**2-Succinylcysteine**

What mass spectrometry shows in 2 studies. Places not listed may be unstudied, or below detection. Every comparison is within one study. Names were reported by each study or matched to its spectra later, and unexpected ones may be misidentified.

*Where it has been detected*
- blood serum (Homo sapiens) | 1 study
- lung tumor (Homo sapiens) | 1 study

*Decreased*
- serum of patients tested for SARS-CoV-2 | mild COVID-19 vs SARS-CoV-2 negative | 2.8-fold (n=17)